## Cytochrome P450 2S1 (Cyp2s1) in Mus musculus

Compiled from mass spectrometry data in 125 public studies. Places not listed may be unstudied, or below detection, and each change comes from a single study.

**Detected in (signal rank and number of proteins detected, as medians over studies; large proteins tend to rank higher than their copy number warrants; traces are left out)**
- gastric epithelial cells [no. 170 of 4400 (1 study)]
- alveolar type 2 cells [no. 200 of 3700 (1 study)]
- stomach [no. 630 of 7700 (3 studies, 330 to 880)]
- proximal colon [no. 580 of 5900 (1 study)]
- ileum [no. 630 of 6100 (1 study)]
- distal colon [no. 690 of 6000 (1 study)]
- colon epithelium (Mus musculus with Citrobacter rodentium) [no. 720 of 6300 (1 study)]
- intestinal epithelial cells [no. 850 of 7300 (1 study)]
- submandibular gland [no. 630 of 3900 (1 study)]
- osteoclasts [no. 600 of 3400 (1 study)]
- colon epithelial cells [no. 830 of 5800 (4 studies, 520 to 1800)]
- blastocyst [no. 790 of 4300 (4 studies, 370 to 2400)]
- trachea [no. 440 of 1300 (1 study)]
- pancreatic cancer cells [no. 1000 of 7100 (1 study)]
- podocytes [no. 800 of 3500 (1 study)]
- small intestine epithelium [no. 940 of 4200 (2 studies, 800 to 1100)]
- Hepa 1-6 cells [no. 1200 of 6100 (2 studies, 960 to 1400)]
- glomeruli [no. 1600 of 9700 (1 study)]
- intestinal organoids [no. 1100 of 4600 (3 studies, 920 to 1600)]
- hepatoma cells [no. 1600 of 8600 (1 study)]
- pancreatic cancer organoids [no. 1300 of 5100 (1 study)]
- lung [no. 1400 of 5700 (18 studies, middle half 1100 to 1700)]
- kidney glomerulus [no. 1800 of 8800 (1 study)]
- MutuDC cells [no. 1600 of 6400 (1 study)]
- large intestine [no. 1700 of 7300 (1 study)]
- cecum [no. 1400 of 4200 (1 study)]
- saliva [no. 1100 of 2700 (1 study)]
- small intestine [no. 1800 of 6000 (2 studies, 1100 to 2400)]
- type II pneumocytes [no. 920 of 1600 (1 study)]
- sublingual gland [no. 1600 of 3900 (1 study)]
- colon [no. 1800 of 4800 (7 studies, 1000 to 3700)]
- intestine [no. 2100 of 6200 (2 studies, 1500 to 2600)]
- jejunum [no. 2200 of 6700 (2 studies, 1600 to 2800)]
- morula [no. 1600 of 3500 (2 studies, 920 to 2300)]
- Th17 cells [no. 2400 of 6000 (1 study)]
- activated CD4+ T cells [no. 2100 of 4600 (2 studies, 2000 to 2300)]
- lung fibroblasts [no. 2700 of 7100 (1 study)]
- AML12 cells [no. 2000 of 3900 (2 studies, 1300 to 2700)]
- kidney [no. 2600 of 5900 (16 studies, middle half 1800 to 3600)]
- diaphragm [no. 2700 of 6100 (1 study)]
- muscle [no. 2100 of 3500 (1 study)]
- cortex [no. 2900 of 6700 (1 study)]
- ovary [no. 3000 of 6900 (2 studies, 2800 to 3300)]
- naive CD4+ T cells [no. 2400 of 4200 (2 studies, 1800 to 3000)]
- striatum [no. 3300 of 7800 (3 studies, 2700 to 4300)]
- spleen [no. 3400 of 8100 (5 studies, 2300 to 4800)]
- glomerulus [no. 2800 of 5100 (2 studies, 2200 to 3400)]
- alveolar macrophages [no. 2500 of 4000 (1 study)]
- Th2 cells [no. 3300 of 7200 (2 studies, 2900 to 3800)]
- kidney tubules [no. 3100 of 6100 (2 studies, 2900 to 3200)]
- right atrium [no. 3200 of 5500 (2 studies, 3000 to 3400)]
- testis [no. 4100 of 8900 (2 studies, 3600 to 4600)]
- lung tumor [no. 3300 of 5500 (1 study)]
- left atrium [no. 3200 of 5300 (2 studies)]
- visceral adipose tissue [no. 4200 of 8700 (1 study)]
- brain endothelial cells [no. 4100 of 7200 (1 study)]
- heart left ventricle [no. 3500 of 5100 (1 study)]
- thalamus [no. 4700 of 8800 (1 study)]
- liver [no. 5200 of 11000 (1 study)]
- CD4+ T cells [no. 4300 of 7200 (2 studies, 3800 to 4900)]
- thoracic aorta [no. 4600 of 7900 (1 study)]
- dorsal root ganglion [no. 4900 of 8800 (2 studies, 4700 to 5100)]
- brain [no. 4900 of 8900 (4 studies, 4300 to 5700)]
- MH22a cells [no. 4200 of 6300 (1 study)]
- gonadal white adipocytes [no. 4800 of 7600 (1 study)]
- T cells [no. 5000 of 7400 (1 study)]

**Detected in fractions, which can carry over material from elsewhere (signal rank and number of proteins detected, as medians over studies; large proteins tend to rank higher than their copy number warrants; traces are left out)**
- lung, extracellular vesicles [no. 150 of 2600 (1 study)]
- intestine, integral membranes [no. 220 of 1900 (1 study)]
- lung, integral membranes [no. 240 of 2200 (1 study)]
- intestinal organoids, mitochondria [no. 370 of 2700 (1 study)]
- urinary bladder, integral membranes [no. 430 of 1800 (1 study)]
- liver, mitochondria [no. 540 of 2700 (1 study)]
- lung, nuclear extract [no. 1300 of 7400 (1 study)]

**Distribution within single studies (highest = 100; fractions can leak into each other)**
- blastocyst 100, morula 14
- podocytes 100
- lung 100, kidney 2, spleen 1
- blastocyst 100, morula 21, 8-cell embryo 14
- kidney 100, brain 63, liver 50
- stomach 100, small intestine 21, lung 19, large intestine 15, down to spleen 2

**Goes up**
- 8-cell embryo vs 4-cell embryo, in mouse oocytes and preimplantation embryos: quantified only in 8-cell (n=3)
- methyl beta-cyclodextrin (24 h) vs vehicle, in membrane fraction of bone marrow cells from INR leukemic mice cultured ex vivo: 1.9x (n=3)
- 24 h starvation vs untreated, in cultured Kras-driven mouse cancer cells (PMXS vector control line): 1.5x (n=3)
- Dot1l knockout vs wild type, in mouse CD8 T cells activated and expanded in culture for 8 days: 2.8x (n=4)
- SGC-0946 vs DMSO, in mouse CD8 T cells activated and expanded in culture for 8 days: 3.5x (n=4)
- ZNG1 mutant vs wild type, both with Beng50, in cultured mouse cells with mutant ZNG1 vs cultured mouse cells with wild-type ZNG1: 1.7x (n=4)
- day 3 vs day 0 of reprogramming, CYLD-deficient, in mouse embryonic fibroblasts and early iPSC colonies during reprogramming with Yamanaka factors: quantified only in KO day 3 (n=3)
- CMTR1 conditional knockout (Emx1-Cre) vs wild type, in hippocampus of 10-week-old male mice: 1.5x (n=4)
- differentiated enterocyte-like state (Wnt inhibition with IWP-2) vs crypt-like state (Wnt stimulation with CHIR99021), in mini-gut organoids grown from mouse Lgr5+ intestinal stem cells in Matrigel: 8.2x (n=3)
- differentiated (Wnt inhibition, IWP-2) vs crypt-like (Wnt stimulation, CHIR99021), in mini-gut organoids grown in Matrigel from mouse Lgr5+ intestinal stem cells: 8.1x (n=3)
- zileuton vs vehicle gel, both with imiquimod, in back skin of adult mice: 1.5x (n=6)
- hypoxia vs normoxia, wild type, in murine T cells: 1.6x (n=4)

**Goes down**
- FOXO inhibitor vs none, both with L-carnitine under mTOR inhibitor for 5 days, in single pre-implantation mouse embryos: 1.9x (n=5)
- FOXK1 overexpression vs empty vector, both activated with CD3/CD28 for 24 h, in primary CD4+ T cells from mice transduced with a Foxk1 vector vs primary CD4+ T cells from mice transduced with an empty vector: 2.1x (n=4)
- FOXK1 overexpression vs empty vector, both activated with CD3/CD28 for 48 h, in primary CD4+ T cells from mice transduced with a Foxk1 vector vs primary CD4+ T cells from mice transduced with an empty vector: 1.7x (n=4)
- CD3/CD28 activation for 48 h vs non-stimulated, empty vector, in primary CD4+ T cells from mice transduced with an empty vector: 2.2x (n=4)
- epithelial Dhps deletion vs floxed control, both infected with Citrobacter rodentium, in isolated colonic epithelial cells of mice: 1.6x (n=3)
- wild-type C. rodentium-attached cells (6 dpi) vs uninfected, in EpCAM+ colonic epithelial cells sorted from distal colon of C57BL/6 mice: 3.1x (n=3)
- CRM12 C. rodentium-attached cells (6 dpi) vs uninfected, in EpCAM+ colonic epithelial cells sorted from distal colon of C57BL/6 mice: 2.2x (n=3)
- Usp30 knockout vs wild type, both restimulated with anti-CD3 for 4.5 h, in in vitro activated cytotoxic T lymphocytes from mouse, maintained in IL-2: 4.1x (n=4)
- treated vs untreated, in distal colon of mice: 1.8x (n=8)
- CYLD-deficient vs wild-type, day 3 of reprogramming, in mouse embryonic fibroblasts and early iPSC colonies during reprogramming with Yamanaka factors: 1.9x (n=3)
- CYLD-deficient vs wild-type, day 4 of reprogramming, in mouse embryonic fibroblasts and early iPSC colonies during reprogramming with Yamanaka factors: 2.1x (n=3)
- wild-type Citrobacter rodentium infection vs uninfected, in intestinal epithelial cells isolated from the colon of mice: 1.9x (n=2)
- 4 weeks vs 1 week of age, in kidney of C57BL/6J mice: 2.1x (n=10)
- bleomycin vs saline, in Vcan heterozygous mice, in lung tissue of mice: 1.7x (n=3)
- CpG vs mock, in MutuDC dendritic cell line from mouse: 1.6x (n=3)
- treated vs untreated, in proximal colon of mice: 1.7x (n=8)
- imiquimod with vehicle gel vs vehicle gel only, in back skin of adult mice: 2.5x (n=6)
- 4 weeks vs 1 week of age, in spleen of C57BL/6J mice: 3.7x (n=10)

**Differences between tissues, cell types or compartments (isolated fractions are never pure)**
- kidney vs brain, in Mus musculus: 1.6x higher (n=2)
- kidney vs liver, ZT7, in Mus musculus nuclear extract: 2.6x higher (n=3)
- kidney vs liver, ZT10, in Mus musculus nuclear extract: 7.9x higher (n=3)
- left atrium vs left ventricle, in heart tissue of mice: quantified only in left atrium (n=3)
- Lgr5-high cells vs Lgr5-low cells, in Mus musculus: 1.6x lower (n=12)
- lung vs kidney, in Mus musculus: 40x higher (n=3)
- lung vs liver, ZT7, in Mus musculus nuclear extract: 20x higher (n=3)
- lung vs liver, ZT10, in Mus musculus nuclear extract: 19x higher (n=3)
- podocytes vs endothelial cells, in Mus musculus: quantified only in podocyte (n=5)
- right atrium vs right ventricle, in heart tissue of mice: quantified only in right atrium (n=3)
- epithelial cell-enriched fraction vs whole jejunum tissue, in Mus musculus: 1.5x higher (n=9)